== DG 16:1_20:4 ==

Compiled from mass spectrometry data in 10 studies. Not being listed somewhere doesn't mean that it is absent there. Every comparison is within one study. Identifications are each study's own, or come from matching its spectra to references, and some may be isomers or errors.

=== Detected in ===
liver (Mus musculus) — 4 studies
liver tumor (Mus musculus) — 2 studies
adipose stem cells (Homo sapiens) — 1 study
umbilical cord blood plasma (Homo sapiens) — 1 study
A549 cells (Homo sapiens) — 1 study
blood plasma (Mus musculus) — 1 study
bone marrow-derived macrophages (Mus musculus) — 1 study
white adipose tissue (Myotis lucifugus) — 1 study

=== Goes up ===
doxycycline vs no doxycycline, luciferase construct — human A549 lung cancer cells with doxycycline-inducible NRF2 shRNA and rescue construct — 2.1-fold (n=4)
TLR2 ligand (48 h) vs untreated — bone marrow-derived macrophages from C57BL/6J mice — 1.7-fold (n=4)
TLR4 ligand (48 h) vs untreated — bone marrow-derived macrophages from C57BL/6J mice — 2.3-fold (n=4)
TLR7 ligand (48 h) vs untreated — bone marrow-derived macrophages from C57BL/6J mice — 2.9-fold (n=4)

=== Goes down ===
NRF2 Neh4,5 mutant vs luciferase construct, both with doxycycline — human A549 lung cancer cells with doxycycline-inducible NRF2 shRNA and rescue construct — 2.1-fold (n=4)